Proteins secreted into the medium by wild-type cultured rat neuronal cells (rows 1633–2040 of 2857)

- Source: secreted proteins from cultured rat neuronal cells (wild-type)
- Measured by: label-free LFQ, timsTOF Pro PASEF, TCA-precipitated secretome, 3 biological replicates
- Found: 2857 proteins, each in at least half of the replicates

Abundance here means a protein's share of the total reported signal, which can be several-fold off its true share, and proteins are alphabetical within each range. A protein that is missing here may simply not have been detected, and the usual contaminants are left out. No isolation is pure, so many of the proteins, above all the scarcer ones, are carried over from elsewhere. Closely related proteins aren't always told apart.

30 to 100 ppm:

- Aamp
- Aarsd1
- Abcc4
- Acaa1a/Acaa1b
- Acadl
- Acbd3
- Acp6
- Adam17
- Adcy3
- Add1
- Agap3
- Agl
- Ago2
- Aip
- Akt1
- Aldh16a1
- Alg2
- Amy2
- Ap3b2
- Ap3d1
- Arf4
- Arf5
- Arhgap17
- Arhgef11
- Arhgef2
- Arhgef40
- Arhgef7
- Arih2
- Arpc5
- Arpc5l
- Arpin
- Atl1
- Atp2b3
- Atp5f1a
- Atp8a1
- B3gnt7
- Bcam
- Bcan
- Bclaf1
- Birc6
- Bmp2
- C1ql1
- C1qtnf4
- Ca12
- Calu
- Carm1
- Ccdc22
- Ccdc92
- Ccny
- Ccz1
- Cd99l2
- Cdk18
- Cdk5
- Cdk6
- Celf1
- Cenpv
- Cert1
- Cfdp1
- Ciapin1
- Cirbp
- Cldnd1
- Clint1
- Clip1
- Clip2
- Clns1a
- Cnot1
- Cnrip1
- Coasy
- Comt
- Cope
- Copg2
- Cops3
- Cpne2
- Cs
- Csk
- Csnk1d
- Csnk1g1
- Csnk2a2
- Cstf1
- Cstf2
- Ctbs
- Ctps1
- Cul1
- Cul2
- Cul4a
- Cwf19l1
- Daam1
- Dctn4
- Dctn5
- Dek
- Deptor
- Dera
- Dhx36
- Dip2b
- Dna2
- Dnaja4
- Dnajb9
- Dnajc13
- Dnajc5
- Dnajc6
- Dnph1
- Dock4
- Dpp8
- Echs1
- Ecpas
- Edf1
- Efemp2
- Efnb1
- Efnb2
- Efr3a
- Egfr
- Eif2b3
- Eif3f
- Eif4g2
- Elavl1
- Elmo2
- Elmo3
- Elp1
- Engase
- Entpd2
- Ephx1
- Epn3
- Erbin
- Erp29
- Esf1
- Esyt2
- Exoc2
- Exoc3
- Exoc4
- Exoc5
- Ext2
- Fadd
- Fam20c
- Fam234a
- Fbxo30
- Fdft1
- Fkbp15
- Fndc3a
- Fnta
- Frrs1
- Fsd1l
- Furin
- Fxr2
- Gab2
- Gabarap/Gabarapl1
- Galnt1
- Galnt2
- Get4
- Git1
- Glb1
- Glt8d1
- Gmppb
- Gnpda2
- Gpd1l
- Grwd1
- Gsk3a
- Gsk3b
- Gtf2f1
- Gtpbp1
- Gyg1
- H2afy2
- Hdac6
- Heatr5a
- Hebp1
- Hebp2
- Hexd
- Hibch
- Hikeshi
- Hlcs
- Hmgb3
- Hras
- Hs6st1
- Hycc1
- Icoslg
- Idh3a
- Idi1
- Idua
- Ifi35
- Igbp1
- Il1rap
- Il6st
- Ist1
- Jak1
- Kctd14
- Kdm1a
- Kidins220
- Kif1a
- Kpna4
- Lactb2
- Lamb2
- Lamp1
- Larp1
- Lcmt1
- Lipa
- Llgl1
- LOC501282
- Lratd2
- Lypla1
- M0RBV9
- Map1s
- Map2k4
- Mapk12
- Mat2b
- Mcm2
- Mcm7
- Meak7
- Metap1
- Mgat1
- Mmp13
- Mmp14
- Mtmr1
- Mtmr2
- Mtmr7
- Myo6
- Naa11
- Naa50
- Nagk
- Naglu
- Ndrg3
- Necap1
- Nek9
- Nf1
- Nherf2
- Nhlrc2
- Nme3
- Nop56
- Npr1
- Ntan1
- Nubp2
- Nudcd1
- Nudt11
- Nudt16l1
- Nudt2
- Nup93
- Opa1
- Oxsr1
- P56571, ES1 protein homolog, mitochondrial
- Pacsin3
- Paf1
- Paics
- Paip1
- Pals1
- Parn
- Parva
- Parvb
- Pbdc1
- Pcdhga10
- Pcdhgb6
- Pcid2
- Pcna
- Pdcd10
- Pdcd4
- Pdpk1
- Pef1
- Pelo
- Pgghg
- Pi4ka
- Pick1
- Pip4k2a
- Pip4k2b
- Pip4k2c
- Pkp2
- Pla2g15
- Plrg1
- Pls1
- Plscr3
- Pmm1
- Ppfibp2
- Ppil3
- Ppp1r14b
- Ppp1r21
- Ppp2r5b
- Ppp2r5d
- Ppp4c
- Prcp
- Prkag2
- Prkca/Prkcb
- Prmt3
- Pros1
- Prps2
- Prpsap1
- Prtfdc1
- Psmb10
- Psmd8
- Ptbp2
- Pter
- Ptk2
- Ptms
- Ptpn23
- Ptpra
- Pvr
- Pycr3
- Q38PG1, AHNAK 1
- Qsox2
- Rab23
- Rab5b
- Rab8a
- Raly
- Rap1a
- Raph1
- Rasa1
- Rbm10
- Rbm12
- Rela
- Ric8a
- Riox2
- Ripk1
- Rock1
- Rock2
- Rpl26
- Rps6ka6
- Rrp12
- Rsu1
- S100a4
- Sbf1
- Scly
- Scp2
- Scrib
- Scrn2
- Sdha
- Sec24d
- Seh1l
- Sema4c
- Sergef
- Serpinb9
- Sgta
- Sh2b1
- Sh3gl2
- Skic2
- Skic3
- Slc16a11
- Slc29a1
- Slc7a1
- Slk
- Smad1
- Smad4
- Smc4
- Smu1
- Snrnp40
- Sntb2
- Snx3
- Snx4
- Snx9
- Spag9
- Spp2
- Sppl2a
- Sqstm1
- Srpk2
- Srrm1
- Stam
- Stard10
- Stk38
- Stom
- Strn
- Stxbp3
- Stxbp5
- Sumo3
- Supt5h
- Syne2
- Tanc2
- Taok1
- Tardbp
- Tbc1d15
- Tcp11l1
- Tkfc
- Tm9sf2
- Tmed10
- Tmem130
- Tom1l1
- Top2b
- Tpd52l2
- Tpm1
- Trappc4
- Trim2
- Trip10
- Trip12
- Trmt6
- Trmt61a
- Tspan6
- Ttc1
- Uba3
- Ube2g1
- Ube2r2
- Ube3a
- Ube3c
- Ubr1
- Ubxn1
- Uri1
- Urod
- Usp4
- Vdac1
- Vdac3
- Vps11
- Vps16
- Vps33a
- Vps50
- Vps51
- Washc5
- Wbscr17
- Wdfy1
- Wdr13
- Wdr4
- Wdsub1
- Xrcc5
- Ybx3
- Zc3hav1
- Zpr1
- Zw10